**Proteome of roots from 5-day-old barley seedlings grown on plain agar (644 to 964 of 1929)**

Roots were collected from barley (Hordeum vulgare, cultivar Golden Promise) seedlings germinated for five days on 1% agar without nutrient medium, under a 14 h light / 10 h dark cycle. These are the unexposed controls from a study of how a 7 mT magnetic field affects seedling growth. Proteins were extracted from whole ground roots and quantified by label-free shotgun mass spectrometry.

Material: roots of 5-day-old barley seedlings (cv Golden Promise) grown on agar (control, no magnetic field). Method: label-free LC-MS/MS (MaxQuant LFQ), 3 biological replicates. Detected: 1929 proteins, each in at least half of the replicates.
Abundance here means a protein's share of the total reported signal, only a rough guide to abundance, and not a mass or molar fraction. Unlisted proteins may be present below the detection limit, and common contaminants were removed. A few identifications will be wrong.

| Rank | Id | Name | Amount (%) | Found in |
| --- | --- | --- | --- | --- |
| 644 | A0A287SPZ1 | Proteasome subunit beta | 0.024 | 3/3 |
| 645 | F2CQI1 | Aspergillus nuclease S1 | 0.024 | 3/3 |
| 646 | A0A287UHQ2 | Uncharacterized protein | 0.024 | 3/3 |
| 647 | M0XLU3 | Tryptophan synthase | 0.024 | 3/3 |
| 648 | M0WUX2 | Peroxidase | 0.024 | 3/3 |
| 649 | A0A287K7P8 | Cysteine synthase | 0.024 | 3/3 |
| 650 | M0XFE2 | Translocase of chloroplast | 0.024 | 3/3 |
| 651 | F2CT17 | Peroxidase | 0.024 | 3/3 |
| 652 | A0A287FDY4 | Malic enzyme | 0.024 | 3/3 |
| 653 | F2ELD1 | Fructose-bisphosphate aldolase | 0.024 | 3/3 |
| 654 | A0A287HI98 | Uncharacterized protein | 0.024 | 3/3 |
| 655 | A0A287E3Q3 | Uncharacterized protein | 0.024 | 3/3 |
| 656 | M0ZCE0 | Uncharacterized protein | 0.024 | 3/3 |
| 657 | A0A287U555 | Cellulose synthase | 0.024 | 3/3 |
| 658 | F2E4V3 | Coatomer subunit epsilon | 0.024 | 3/3 |
| 659 | A0A287QN80 | Uncharacterized protein | 0.024 | 3/3 |
| 660 | A0A287SZN7 | Uncharacterized protein | 0.023 | 3/3 |
| 661 | A0A287IP79 | Uncharacterized protein | 0.023 | 3/3 |
| 662 | A0A287RU99 | Uncharacterized protein | 0.023 | 3/3 |
| 663 | A0A287P420 | Uncharacterized protein | 0.023 | 3/3 |
| 664 | M0XT32 | Diphosphomevalonate decarboxylase | 0.023 | 3/3 |
| 665 | F2DIL1 | Ubiquitin carboxyl-terminal hydrolase | 0.023 | 3/3 |
| 666 | M0Z8X2 | Uncharacterized protein | 0.023 | 3/3 |
| 667 | A0A287GZ65 | Uncharacterized protein | 0.023 | 3/3 |
| 668 | A0A287ISH2 | Uncharacterized protein | 0.023 | 3/3 |
| 669 | A0A287T0X1 | Uncharacterized protein | 0.023 | 3/3 |
| 670 | F2E7T5 | Succinate dehydrogenase [ubiquinone] iron-sulfur subunit, mitochondrial | 0.023 | 3/3 |
| 671 | A0A287HTW2 | Uncharacterized protein | 0.023 | 3/3 |
| 672 | A0A287FNB0 | Pyruvate kinase | 0.023 | 3/3 |
| 673 | A0A287GB61 | Uncharacterized protein | 0.023 | 3/3 |
| 674 | A0A287I5I5 | Uncharacterized protein | 0.023 | 3/3 |
| 675 | F2DDU3 | 20 kDa chaperonin, chloroplastic | 0.023 | 3/3 |
| 676 | A0A287H2A2 | 40S ribosomal protein S6 | 0.022 | 2/3 |
| 677 | A0A287V7V8 | Uncharacterized protein | 0.022 | 3/3 |
| 678 | M0X7X1 | Uncharacterized protein | 0.022 | 3/3 |
| 679 | A0A287T8X2 | Catalase | 0.022 | 3/3 |
| 680 | A0A287ITX4 | Isocitrate dehydrogenase | 0.022 | 3/3 |
| 681 | A0A287KMB8 | Reticulon-like protein | 0.022 | 3/3 |
| 682 | F2DT62 | Predicted protein | 0.022 | 3/3 |
| 683 | M0WW19 | Xylose isomerase | 0.022 | 3/3 |
| 684 | A0A287X615 | Uncharacterized protein | 0.022 | 3/3 |
| 685 | A0A287X7Y0 | Uncharacterized protein | 0.022 | 3/3 |
| 686 | F2D714 | Glyceraldehyde-3-phosphate dehydrogenase | 0.022 | 3/3 |
| 687 | F2D2K3 | alanine--glyoxylate transaminase | 0.022 | 3/3 |
| 688 | M0YB80 | Uncharacterized protein | 0.022 | 3/3 |
| 689 | F2CRY3 | Pyruvate kinase | 0.022 | 3/3 |
| 690 | F2DUQ7 | pyridoxal 5'-phosphate synthase (glutamine hydrolyzing) | 0.022 | 3/3 |
| 691 | A0A287HZF0 | Pyruvate kinase | 0.022 | 3/3 |
| 692 | F2DNM8 | Predicted protein | 0.022 | 3/3 |
| 693 | M0ZB44 | Alkaline/neutral invertase | 0.022 | 3/3 |
| 694 | psbC | Photosystem II CP43 reaction center protein | 0.022 | 3/3 |
| 695 | LOC123426156 | Thioredoxin | 0.022 | 3/3 |
| 696 | M0YUD2 | Uncharacterized protein | 0.022 | 3/3 |
| 697 | M0USG5 | Uncharacterized protein | 0.022 | 3/3 |
| 698 | F2D1U7 | UMP-CMP kinase | 0.022 | 3/3 |
| 699 | M0WZU2 | Uncharacterized protein | 0.022 | 3/3 |
| 700 | F2D293 | Predicted protein | 0.021 | 3/3 |
| 701 | F2DE91 | Predicted protein | 0.021 | 3/3 |
| 702 | A0A287TKK2 | Uncharacterized protein | 0.021 | 3/3 |
| 703 | A0A287RIC1 | Eukaryotic translation initiation factor 3 subunit C | 0.021 | 3/3 |
| 704 | A0A287TH39 | Uncharacterized protein | 0.021 | 3/3 |
| 705 | A0A287DVR8 | Uncharacterized protein | 0.021 | 3/3 |
| 706 | A0A287JBY6 | Uncharacterized protein | 0.021 | 3/3 |
| 707 | M0X1K4 | Plasma membrane intrinsic protein | 0.021 | 3/3 |
| 708 | A0A287QVG8 | Uncharacterized protein | 0.021 | 3/3 |
| 709 | F2CX93 | Predicted protein | 0.021 | 3/3 |
| 710 | M0WRY8 | Purple acid phosphatase | 0.021 | 3/3 |
| 711 | A0A287JZV3 | Uncharacterized protein | 0.021 | 3/3 |
| 712 | F2D668 | Proteasome subunit beta | 0.021 | 3/3 |
| 713 | M0Y7M1 | Sulfurtransferase | 0.021 | 3/3 |
| 714 | A0A287HY50 | Uncharacterized protein | 0.021 | 3/3 |
| 715 | F2E6K2 | Predicted protein | 0.021 | 3/3 |
| 716 | F2CPR3 | Pyruvate dehydrogenase E1 component subunit beta | 0.021 | 3/3 |
| 717 | A0A287INL5 | Uncharacterized protein | 0.021 | 3/3 |
| 718 | A0A287MUL8 | Uncharacterized protein | 0.02 | 3/3 |
| 719 | F2DX89 | Eukaryotic translation initiation factor 3 subunit J | 0.02 | 3/3 |
| 720 | LOC123408968 | Protein CDI | 0.02 | 3/3 |
| 721 | F2D827 | Predicted protein | 0.02 | 3/3 |
| 722 | A0A287PFC6 | Glutamine synthetase | 0.02 | 3/3 |
| 723 | A0A287VH67 | Uncharacterized protein | 0.02 | 3/3 |
| 724 | A0A287IJ79 | Uncharacterized protein | 0.02 | 3/3 |
| 725 | A0A287Q0P3 | Uncharacterized protein | 0.02 | 3/3 |
| 726 | A0A287K4G5 | Uncharacterized protein | 0.02 | 3/3 |
| 727 | A0A287T9D0 | Uncharacterized protein | 0.02 | 3/3 |
| 728 | F2D0U3 | Predicted protein | 0.02 | 3/3 |
| 729 | A0A287IVC2 | Uncharacterized protein | 0.02 | 3/3 |
| 730 | A0A287JX12 | Uncharacterized protein | 0.02 | 3/3 |
| 731 | A0A287T4T0 | Uncharacterized protein | 0.02 | 3/3 |
| 732 | A0A287ITU6 | Uncharacterized protein | 0.02 | 3/3 |
| 733 | A0A287K6S1 | Uncharacterized protein | 0.02 | 3/3 |
| 734 | F2EHI9 | Predicted protein | 0.02 | 3/3 |
| 735 | F2D4I8 | Eukaryotic translation initiation factor 3 subunit F | 0.019 | 3/3 |
| 736 | A0A287F7Z9 | Uncharacterized protein | 0.019 | 3/3 |
| 737 | F2CV33 | Predicted protein | 0.019 | 3/3 |
| 738 | M0UHA5 | Uncharacterized protein | 0.019 | 3/3 |
| 739 | A0A287MY92 | Uncharacterized protein | 0.019 | 3/3 |
| 740 | F2DQW5 | Cytochrome b-c1 complex subunit Rieske, mitochondrial | 0.019 | 3/3 |
| 741 | A0A287FGU5 | Uncharacterized protein | 0.019 | 3/3 |
| 742 | F2D3G9 | Transmembrane 9 superfamily member | 0.019 | 3/3 |
| 743 | F2DA22 | Predicted protein | 0.019 | 3/3 |
| 744 | F2DNZ5 | Predicted protein | 0.019 | 3/3 |
| 745 | LOC123426398 | Predicted protein | 0.019 | 3/3 |
| 746 | A0A287GWL8 | Laccase | 0.019 | 3/3 |
| 747 | A0A287P780 | Uncharacterized protein | 0.019 | 3/3 |
| 748 | LOC123437711 | Chitinase | 0.019 | 3/3 |
| 749 | A0A287QII5 | Uncharacterized protein | 0.019 | 3/3 |
| 750 | A0A287TDS5 | Uncharacterized protein | 0.019 | 3/3 |
| 751 | F2CSU3 | Predicted protein | 0.019 | 3/3 |
| 752 | F2E2F1 | Predicted protein | 0.019 | 3/3 |
| 753 | A0A287WM51 | Chlorophyll a-b binding protein, chloroplastic | 0.019 | 3/3 |
| 754 | A0A287KWQ3 | Uncharacterized protein | 0.019 | 3/3 |
| 755 | F2DCE8 | Predicted protein | 0.019 | 3/3 |
| 756 | A0A287R7V7 | 4-coumarate--CoA ligase | 0.019 | 3/3 |
| 757 | A0A287Y1E4 | Uncharacterized protein | 0.019 | 3/3 |
| 758 | M0YB08 | 4-hydroxy-4-methyl-2-oxoglutarate aldolase | 0.019 | 3/3 |
| 759 | F2CVG4 | UDP-glucose 4,6-dehydratase | 0.019 | 3/3 |
| 760 | F2CUF1 | Predicted protein | 0.019 | 3/3 |
| 761 | A0A287MCN0 | Uncharacterized protein | 0.019 | 3/3 |
| 762 | M0WQP8 | Uncharacterized protein | 0.019 | 3/3 |
| 763 | A0A287KXN1 | shikimate dehydrogenase (NADP(+)) | 0.019 | 3/3 |
| 764 | A0A287KGB3 | Uncharacterized protein | 0.019 | 3/3 |
| 765 | A0A287WHM1 | Uncharacterized protein | 0.019 | 3/3 |
| 766 | M0Z4I5 | Uncharacterized protein | 0.019 | 3/3 |
| 767 | M0WRA3 | Adenylosuccinate lyase | 0.019 | 3/3 |
| 768 | F2CQK2 | NADPH-protochlorophyllide oxidoreductase | 0.018 | 3/3 |
| 769 | F2CQ15 | Translocon-associated protein subunit alpha | 0.018 | 3/3 |
| 770 | A0A287S2G7 | Uncharacterized protein | 0.018 | 3/3 |
| 771 | A0A287UED7 | Uncharacterized protein | 0.018 | 3/3 |
| 772 | A0A287WDL0 | Uncharacterized protein | 0.018 | 3/3 |
| 773 | M0XT28 | Uncharacterized protein | 0.018 | 3/3 |
| 774 | A0A287WL01 | Uncharacterized protein | 0.018 | 3/3 |
| 775 | A0A287U0C3 | Uncharacterized protein | 0.018 | 3/3 |
| 776 | M0UFT6 | Inosine-5-monophosphate dehydrogenase | 0.018 | 3/3 |
| 777 | F2E2Z7 | Predicted protein | 0.018 | 3/3 |
| 778 | F2D6Q1 | Chlorophyll a-b binding protein, chloroplastic | 0.018 | 3/3 |
| 779 | A0A287GA42 | Phosphotransferase | 0.018 | 3/3 |
| 780 | A0A287HSB4 | Uncharacterized protein | 0.018 | 3/3 |
| 781 | A0A287EQD6 | Uncharacterized protein | 0.018 | 3/3 |
| 782 | F2DAL6 | Predicted protein | 0.018 | 3/3 |
| 783 | A0A287KCB3 | Malic enzyme | 0.018 | 3/3 |
| 784 | M0V693 | Uncharacterized protein | 0.018 | 3/3 |
| 785 | F2E3L5 | Aldehyde dehydrogenase | 0.018 | 3/3 |
| 786 | A0A287IL79 | Uncharacterized protein | 0.018 | 3/3 |
| 787 | A0A287N9R7 | Uncharacterized protein | 0.018 | 3/3 |
| 788 | IPP | Soluble inorganic pyrophosphatase | 0.018 | 3/3 |
| 789 | A0A287ITT2 | Isocitrate dehydrogenase | 0.018 | 2/3 |
| 790 | A0A287SSV0 | Alpha-mannosidase | 0.018 | 3/3 |
| 791 | A0A287RGN1 | Uncharacterized protein | 0.018 | 3/3 |
| 792 | A0A287IM69 | Uncharacterized protein | 0.018 | 3/3 |
| 793 | M0XP26 | N-carbamoylputrescine amidase | 0.018 | 3/3 |
| 794 | A0A287EXX2 | Uncharacterized protein | 0.017 | 3/3 |
| 795 | A0A287W884 | Uncharacterized protein | 0.017 | 3/3 |
| 796 | A0A287L871 | Uncharacterized protein | 0.017 | 3/3 |
| 797 | A0A287KJR0 | Uncharacterized protein | 0.017 | 3/3 |
| 798 | F2EFR1 | 40S ribosomal protein S6 | 0.017 | 3/3 |
| 799 | F2DSR6 | Germin-like protein | 0.017 | 3/3 |
| 800 | F2CZ51 | Predicted protein | 0.017 | 3/3 |
| 801 | A0A287WWA1 | Uncharacterized protein | 0.017 | 3/3 |
| 802 | A0A287MJ98 | Uncharacterized protein | 0.017 | 3/3 |
| 803 | A0A287XAN5 | Uncharacterized protein | 0.017 | 3/3 |
| 804 | M0YTH4 | Proline iminopeptidase | 0.017 | 3/3 |
| 805 | A0A287TPQ3 | 4-hydroxyphenylpyruvate dioxygenase | 0.017 | 3/3 |
| 806 | A0A287PXN4 | Uncharacterized protein | 0.017 | 3/3 |
| 807 | A0A287GRJ4 | Uncharacterized protein | 0.017 | 3/3 |
| 808 | A0A287E9M7 | Uncharacterized protein | 0.017 | 3/3 |
| 809 | F2DMD8 | 12-oxophytodienoic acid reductase 2 | 0.017 | 3/3 |
| 810 | F2DH88 | Predicted protein | 0.017 | 3/3 |
| 811 | M0XRX1 | Uncharacterized protein | 0.017 | 3/3 |
| 812 | A0A287HBD1 | Uncharacterized protein | 0.017 | 3/3 |
| 813 | A0A287RLW1 | Uncharacterized protein | 0.017 | 3/3 |
| 814 | A0A287P6H5 | Uncharacterized protein | 0.017 | 3/3 |
| 815 | A0A287H8Z0 | Uncharacterized protein | 0.017 | 3/3 |
| 816 | A0A287FI72 | Uncharacterized protein | 0.017 | 3/3 |
| 817 | A0A287DVL1 | Uncharacterized protein | 0.017 | 3/3 |
| 818 | A0A287WGQ4 | Uncharacterized protein | 0.017 | 3/3 |
| 819 | F2E3F5 | Predicted protein | 0.017 | 3/3 |
| 820 | A0A287RV41 | Uncharacterized protein | 0.017 | 3/3 |
| 821 | A0A287GMX8 | Uncharacterized protein | 0.016 | 3/3 |
| 822 | A0A287ILC8 | Aldose 1-epimerase | 0.016 | 3/3 |
| 823 | F2E168 | glutathione transferase | 0.016 | 3/3 |
| 824 | A0A287MFX0 | 2-hydroxyacyl-CoA lyase | 0.016 | 3/3 |
| 825 | A0A287TLK4 | Uncharacterized protein | 0.016 | 3/3 |
| 826 | A0A287EUB9 | Uncharacterized protein | 0.016 | 3/3 |
| 827 | A0A287UY47 | Uncharacterized protein | 0.016 | 3/3 |
| 828 | A0A287VLQ6 | Coatomer subunit beta | 0.016 | 3/3 |
| 829 | A0A287PP23 | Uncharacterized protein | 0.016 | 3/3 |
| 830 | A0A287GHZ3 | Uncharacterized protein | 0.016 | 3/3 |
| 831 | M0XXR9 | Uncharacterized protein | 0.016 | 3/3 |
| 832 | A0A287FPY6 | Serine hydroxymethyltransferase | 0.016 | 3/3 |
| 833 | A0A287HAK5 | Uncharacterized protein | 0.016 | 3/3 |
| 834 | F2DJC5 | Predicted protein | 0.016 | 3/3 |
| 835 | A0A287ULD4 | Uncharacterized protein | 0.016 | 3/3 |
| 836 | LOC123411665 | Plastocyanin | 0.016 | 3/3 |
| 837 | A0A287PHD3 | Uncharacterized protein | 0.016 | 3/3 |
| 838 | A0A287KCT0 | Uncharacterized protein | 0.016 | 3/3 |
| 839 | F2DA67 | Peptidylprolyl isomerase | 0.016 | 3/3 |
| 840 | M0V3P7 | Uncharacterized protein | 0.016 | 3/3 |
| 841 | M0XC79 | Uncharacterized protein | 0.016 | 3/3 |
| 842 | A0A287X998 | Ribosomal protein | 0.016 | 3/3 |
| 843 | A0A287HK87 | Uncharacterized protein | 0.016 | 3/3 |
| 844 | A0A287I3H8 | Uncharacterized protein | 0.016 | 3/3 |
| 845 | F2E5S3 | cysteine--tRNA ligase | 0.016 | 3/3 |
| 846 | M0VIJ4 | Uncharacterized protein | 0.016 | 3/3 |
| 847 | F2DJW8 | 26S proteasome regulatory subunit RPN7 | 0.016 | 3/3 |
| 848 | A0A287T290 | Uncharacterized protein | 0.016 | 3/3 |
| 849 | A0A287VL96 | Uncharacterized protein | 0.016 | 3/3 |
| 850 | A0A287KNC8 | Uncharacterized protein | 0.016 | 2/3 |
| 851 | A0A287G108 | Peroxidase | 0.016 | 3/3 |
| 852 | A0A287U580 | Uncharacterized protein | 0.016 | 3/3 |
| 853 | M0W5U3 | NAD-dependent epimerase/dehydratase domain-containing protein | 0.016 | 3/3 |
| 854 | A0A287WCD5 | Uncharacterized protein | 0.016 | 3/3 |
| 855 | F2CSP9 | Predicted protein | 0.016 | 3/3 |
| 856 | F2CWU8 | Eukaryotic translation initiation factor 2 subunit beta | 0.016 | 3/3 |
| 857 | F2D4J2 | Dirigent protein | 0.016 | 3/3 |
| 858 | A0A287S6Y6 | Transmembrane 9 superfamily member | 0.016 | 3/3 |
| 859 | A0A287RLT4 | Uncharacterized protein | 0.016 | 3/3 |
| 860 | A0A287P113 | Uncharacterized protein | 0.016 | 3/3 |
| 861 | F2D484 | Predicted protein | 0.016 | 3/3 |
| 862 | A0A287L9K9 | Uncharacterized protein | 0.016 | 3/3 |
| 863 | A0A287T608 | Aspartate aminotransferase | 0.016 | 3/3 |
| 864 | A0A287IX56 | Uncharacterized protein | 0.015 | 3/3 |
| 865 | A0A287NKC6 | Clathrin heavy chain | 0.015 | 3/3 |
| 866 | M0YR50 | Enoyl reductase (ER) domain-containing protein | 0.015 | 3/3 |
| 867 | M0VK96 | Uncharacterized protein | 0.015 | 3/3 |
| 868 | F2D2C4 | Predicted protein | 0.015 | 3/3 |
| 869 | M0WGB3 | Uncharacterized protein | 0.015 | 3/3 |
| 870 | A0A287XFT6 | Uncharacterized protein | 0.015 | 3/3 |
| 871 | A0A287MXK7 | Tubulin beta chain | 0.015 | 3/3 |
| 872 | A0A287GPB7 | Uncharacterized protein | 0.015 | 3/3 |
| 873 | A0A287NVQ0 | Uncharacterized protein | 0.015 | 3/3 |
| 874 | M0YT83 | Enoyl-CoA hydratase | 0.015 | 3/3 |
| 875 | A0A287SHQ9 | Uncharacterized protein | 0.015 | 3/3 |
| 876 | F2CPX8 | Glutathione peroxidase | 0.015 | 3/3 |
| 877 | A0A287SRN7 | Uncharacterized protein | 0.015 | 3/3 |
| 878 | M0YJS4 | Uncharacterized protein | 0.015 | 3/3 |
| 879 | M0WYN7 | Uncharacterized protein | 0.015 | 3/3 |
| 880 | LOC123401542 | Geranylgeranyl diphosphate reductase, chloroplastic | 0.015 | 3/3 |
| 881 | Q5DVL6 | C2 domain-containing protein | 0.015 | 3/3 |
| 882 | A0A287LM47 | Uncharacterized protein | 0.015 | 3/3 |
| 883 | A0A287ECP2 | Uncharacterized protein | 0.015 | 3/3 |
| 884 | A0A287WPW8 | Polyadenylate-binding protein | 0.015 | 3/3 |
| 885 | A0A287SLC3 | Uncharacterized protein | 0.015 | 3/3 |
| 886 | A0A287QVU9 | Dihydrolipoamide acetyltransferase component of pyruvate dehydrogenase complex | 0.015 | 3/3 |
| 887 | A0A287UMN5 | Acetolactate synthase | 0.015 | 3/3 |
| 888 | M0XNG3 | glutamate--tRNA ligase | 0.015 | 3/3 |
| 889 | A0A287IP00 | Uncharacterized protein | 0.015 | 3/3 |
| 890 | A0A287RU36 | Uncharacterized protein | 0.015 | 3/3 |
| 891 | A0A287R153 | Uncharacterized protein | 0.015 | 3/3 |
| 892 | LOC123440252 | Predicted protein | 0.015 | 3/3 |
| 893 | A0A287GBB2 | Uncharacterized protein | 0.015 | 3/3 |
| 894 | M0Y9X7 | Elongation factor 1-alpha | 0.015 | 2/3 |
| 895 | A0A287FC70 | Alpha-galactosidase | 0.015 | 3/3 |
| 896 | F2DDG9 | Predicted protein | 0.015 | 3/3 |
| 897 | A0A287ESD7 | Uncharacterized protein | 0.015 | 3/3 |
| 898 | LOC123453090 | Predicted protein | 0.015 | 3/3 |
| 899 | LOC123411501 | Predicted protein | 0.015 | 3/3 |
| 900 | A0A287JND5 | Pyruvate kinase | 0.015 | 3/3 |
| 901 | A0A287ND27 | Methylthioribose-1-phosphate isomerase | 0.015 | 3/3 |
| 902 | A0A287UHP9 | Uncharacterized protein | 0.015 | 3/3 |
| 903 | A0A287DY04 | Beta-galactosidase | 0.015 | 3/3 |
| 904 | F2DP54 | Peroxidase | 0.015 | 3/3 |
| 905 | A0A287F1X0 | Uncharacterized protein | 0.015 | 3/3 |
| 906 | F2DLL1 | Proteasome subunit beta | 0.015 | 3/3 |
| 907 | A0A287PV69 | Uncharacterized protein | 0.014 | 3/3 |
| 908 | LOC123428581 | Uncharacterized protein | 0.014 | 3/3 |
| 909 | A0A287PRJ1 | Uncharacterized protein | 0.014 | 3/3 |
| 910 | A0A287WNL3 | Uncharacterized protein | 0.014 | 3/3 |
| 911 | LOC123444041 | Ribokinase | 0.014 | 3/3 |
| 912 | A0A287S9N1 | Pyruvate dehydrogenase E1 component subunit beta | 0.014 | 3/3 |
| 913 | A0A287R1Y5 | Uncharacterized protein | 0.014 | 3/3 |
| 914 | A0A287GZD8 | Uncharacterized protein | 0.014 | 3/3 |
| 915 | F2DAA1 | Predicted protein | 0.014 | 3/3 |
| 916 | A0A287NVA7 | Protein transport protein SEC23 | 0.014 | 3/3 |
| 917 | M0XKQ7 | Uncharacterized protein | 0.014 | 3/3 |
| 918 | A0A287N0S4 | Uncharacterized protein | 0.014 | 3/3 |
| 919 | A0A287KEJ7 | Uncharacterized protein | 0.014 | 3/3 |
| 920 | F2EEY9 | ornithine carbamoyltransferase | 0.014 | 3/3 |
| 921 | A0A287L3J7 | Uncharacterized protein | 0.014 | 3/3 |
| 922 | A0A287N0Q9 | Uncharacterized protein | 0.014 | 3/3 |
| 923 | F2D5M2 | transaldolase | 0.014 | 3/3 |
| 924 | A0A287K336 | Uncharacterized protein | 0.014 | 3/3 |
| 925 | A0A287JUT1 | Dolichyl-diphosphooligosaccharide--protein glycosyltransferase subunit 1 | 0.014 | 3/3 |
| 926 | M0YC48 | Uncharacterized protein | 0.014 | 3/3 |
| 927 | A0A287M3A9 | Uncharacterized protein | 0.014 | 3/3 |
| 928 | F2DF21 | monodehydroascorbate reductase (NADH) | 0.014 | 3/3 |
| 929 | A0A287SRS7 | rRNA N-glycosidase | 0.014 | 3/3 |
| 930 | M0XA89 | Uncharacterized protein | 0.014 | 3/3 |
| 931 | A0A287QQF3 | Uncharacterized protein | 0.014 | 3/3 |
| 932 | A0A287NMW1 | Uncharacterized protein | 0.014 | 2/3 |
| 933 | F2DIP0 | isoleucine--tRNA ligase | 0.014 | 3/3 |
| 934 | A0A287WV12 | Dihydrolipoamide acetyltransferase component of pyruvate dehydrogenase complex | 0.014 | 3/3 |
| 935 | A0A287SAB3 | Uncharacterized protein | 0.014 | 3/3 |
| 936 | A0A287Y035 | Uncharacterized protein | 0.014 | 3/3 |
| 937 | A0A287NZS5 | EGF-like calcium-binding domain-containing protein | 0.014 | 3/3 |
| 938 | A0A287PFT1 | Uncharacterized protein | 0.014 | 3/3 |
| 939 | M0XWK0 | Uncharacterized protein | 0.014 | 3/3 |
| 940 | A0A287VJQ7 | 3-phosphoshikimate 1-carboxyvinyltransferase | 0.013 | 3/3 |
| 941 | A0A287G6G3 | Uncharacterized protein | 0.013 | 3/3 |
| 942 | F2E3C4 | 6,7-dimethyl-8-ribityllumazine synthase | 0.013 | 3/3 |
| 943 | A0A287UM11 | Uncharacterized protein | 0.013 | 3/3 |
| 944 | F2CW22 | Glutaredoxin | 0.013 | 3/3 |
| 945 | A0A287Q396 | AP-2 complex subunit alpha | 0.013 | 3/3 |
| 946 | M0Z4W3 | Uncharacterized protein | 0.013 | 3/3 |
| 947 | A0A287LA57 | Uncharacterized protein | 0.013 | 3/3 |
| 948 | F2E2B4 | 5-formyltetrahydrofolate cyclo-ligase | 0.013 | 3/3 |
| 949 | F2DJI3 | RNA helicase | 0.013 | 3/3 |
| 950 | A0A287L5S7 | Uncharacterized protein | 0.013 | 3/3 |
| 951 | A0A287PFD7 | Uncharacterized protein | 0.013 | 3/3 |
| 952 | M0XY01 | phenylalanine--tRNA ligase | 0.013 | 3/3 |
| 953 | F2ECA0 | Dolichyl-diphosphooligosaccharide--protein glycosyltransferase subunit 1 | 0.013 | 3/3 |
| 954 | A0A287IHR2 | Uncharacterized protein | 0.013 | 3/3 |
| 955 | A0A287H5G8 | Uncharacterized protein | 0.013 | 3/3 |
| 956 | F2DTT5 | L-gulonolactone oxidase | 0.013 | 3/3 |
| 957 | A0A287PC90 | Uncharacterized protein | 0.013 | 3/3 |
| 958 | B5AAU1 | Chorismate mutase | 0.013 | 3/3 |
| 959 | A0A287SCX5 | Strictosidine synthase conserved region domain-containing protein | 0.013 | 3/3 |
| 960 | M0YJN2 | Uncharacterized protein | 0.013 | 3/3 |
| 961 | A0A287N3F9 | Coatomer subunit alpha | 0.013 | 3/3 |
| 962 | M0Z170 | Uncharacterized protein | 0.013 | 3/3 |
| 963 | A0A287FAE8 | Nascent polypeptide-associated complex subunit beta | 0.013 | 3/3 |
| 964 | A0A287LWQ5 | Uncharacterized protein | 0.013 | 3/3 |